Cystobactamid-resistant versus parental Escherichia coli clinical isolate 2: whole-cell proteome

Whole-cell proteomes of a laboratory-generated cystobactamid-resistant mutant and its susceptible parental Escherichia coli clinical isolate were compared after growth to early stationary phase. Cystobactamids inhibit the bacterial type II topoisomerases DNA gyrase and topoisomerase IV.

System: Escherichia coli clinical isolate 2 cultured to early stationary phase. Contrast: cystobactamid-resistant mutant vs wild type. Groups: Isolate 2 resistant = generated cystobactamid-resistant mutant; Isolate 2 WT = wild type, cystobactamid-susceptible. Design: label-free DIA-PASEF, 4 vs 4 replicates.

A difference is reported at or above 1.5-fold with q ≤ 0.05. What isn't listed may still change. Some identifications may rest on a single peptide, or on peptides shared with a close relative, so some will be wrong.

Of 2106 proteins compared, 16 were higher and 14 lower in “Isolate 2 resistant” than in “Isolate 2 WT”.

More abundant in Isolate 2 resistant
{"Symbol": "qseB", "Protein id": "P52076", "Protein": "Transcriptional regulatory protein QseB", "Fold change": "42×", "Consistent replicates": "4/4"}
{"Symbol": "ygiW", "Protein id": "P0ADU5", "Protein": "Protein YgiW", "Fold change": "11×", "Consistent replicates": "4/4"}
{"Symbol": "eptC", "Protein id": "P0CB39", "Protein": "Phosphoethanolamine transferase EptC", "Fold change": "4.7×", "Consistent replicates": "4/4"}
{"Symbol": "arnC", "Protein id": "P77757", "Protein": "Undecaprenyl-phosphate 4-deoxy-4-formamido-L-arabinose transferase", "Fold change": "2.8×", "Consistent replicates": "4/4"}
{"Symbol": "zinT", "Protein id": "P76344", "Protein": "Metal-binding protein ZinT", "Fold change": "2.7×", "Consistent replicates": "4/4"}
{"Symbol": "cpxP", "Protein id": "P0AE85", "Protein": "Periplasmic protein CpxP", "Fold change": "2.4×", "Consistent replicates": "4/4"}
{"Symbol": "arnT", "Protein id": "P76473", "Protein": "Undecaprenyl phosphate-alpha-4-amino-4-deoxy-L-arabinose arabinosyl transferase", "Fold change": "2.4×", "Consistent replicates": "4/4"}
{"Symbol": "arnB", "Protein id": "P77690", "Protein": "UDP-4-amino-4-deoxy-L-arabinose--oxoglutarate aminotransferase", "Fold change": "2.2×", "Consistent replicates": "4/4"}
{"Symbol": "ais", "Protein id": "P45565", "Protein": "Lipopolysaccharide core heptose(II)-phosphate phosphatase", "Fold change": "2.2×", "Consistent replicates": "4/4"}
{"Symbol": "arnA", "Protein id": "P77398", "Protein": "Bifunctional polymyxin resistance protein ArnA", "Fold change": "1.8×", "Consistent replicates": "4/4"}
{"Symbol": "ymgD", "Protein id": "P0AB46", "Protein": "Uncharacterized protein YmgD", "Fold change": "1.7×", "Consistent replicates": "4/4"}
{"Symbol": "yiaD", "Protein id": "P37665", "Protein": "Probable lipoprotein YiaD", "Fold change": "1.6×", "Consistent replicates": "4/4"}
{"Symbol": "pspA", "Protein id": "P0AFM6", "Protein": "Phage shock protein A", "Fold change": "1.6×", "Consistent replicates": "4/4"}
{"Symbol": "ygaC", "Protein id": "P0AD53", "Protein": "Uncharacterized protein YgaC", "Fold change": "1.5×", "Consistent replicates": "4/4"}
{"Symbol": "mdoB", "Protein id": "P39401", "Protein": "Phosphoglycerol transferase I", "Fold change": "1.5×", "Consistent replicates": "4/4"}
{"Symbol": "yibD", "Protein id": "P11290", "Protein": "Uncharacterized glycosyltransferase YibD", "Fold change": "1.5×", "Consistent replicates": "4/4"}

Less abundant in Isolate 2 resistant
{"Gene name": "gatZ", "Accession": "P0C8J8", "Description": "D-tagatose-1,6-bisphosphate aldolase subunit GatZ", "Fold change": "13×", "Consistent replicates": "4/4"}
{"Gene name": "yagU", "Accession": "P0AAA1", "Description": "Inner membrane protein YagU", "Fold change": "3×", "Consistent replicates": "4/4"}
{"Gene name": "lamB", "Accession": "P02943", "Description": "Maltoporin", "Fold change": "2.1×", "Consistent replicates": "4/4"}
{"Gene name": "gcd", "Accession": "P15877", "Description": "Quinoprotein glucose dehydrogenase", "Fold change": "1.9×", "Consistent replicates": "4/4"}
{"Gene name": "fadE", "Accession": "Q47146", "Description": "Acyl-coenzyme A dehydrogenase", "Fold change": "1.8×", "Consistent replicates": "4/4"}
{"Gene name": "psiF", "Accession": "P0AFM4", "Description": "Phosphate starvation-inducible protein PsiF", "Fold change": "1.8×", "Consistent replicates": "4/4"}
{"Gene name": "folM", "Accession": "P0AFS3", "Description": "Dihydromonapterin reductase", "Fold change": "1.7×", "Consistent replicates": "4/4"}
{"Gene name": "appC", "Accession": "P26459", "Description": "Cytochrome bd-II ubiquinol oxidase subunit 1", "Fold change": "1.7×", "Consistent replicates": "4/4"}
{"Gene name": "appA", "Accession": "P07102", "Description": "Phytase AppA", "Fold change": "1.7×", "Consistent replicates": "4/4"}
{"Gene name": "gadC", "Accession": "P63235", "Description": "Glutamate/gamma-aminobutyrate antiporter", "Fold change": "1.6×", "Consistent replicates": "4/4"}
{"Gene name": "hyaB", "Accession": "P0ACD8", "Description": "Hydrogenase-1 large chain", "Fold change": "1.5×", "Consistent replicates": "4/4"}
{"Gene name": "rclA", "Accession": "P77212", "Description": "Probable pyridine nucleotide-disulfide oxidoreductase RclA", "Fold change": "1.5×", "Consistent replicates": "4/4"}

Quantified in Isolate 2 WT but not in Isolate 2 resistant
{"Gene name": "fliC", "Accession": "P04949", "Protein": "Flagellin", "Replicates detected": "4/4"}
{"Gene name": "qseC", "Accession": "P40719", "Protein": "Sensor protein QseC", "Replicates detected": "4/4"}

Several enzymes of the arn pathway (ArnA, ArnB, ArnC, ArnT), which adds aminoarabinose to lipid A and is known for its role in polymyxin resistance, rise together with EptC and QseB, pointing to remodelling of the lipopolysaccharide. The Cpx envelope stress protein CpxP also increases, while flagellin and the sensor kinase QseC are detected only in the parent. The mutant was obtained by selection, so secondary mutations may contribute to individual changes.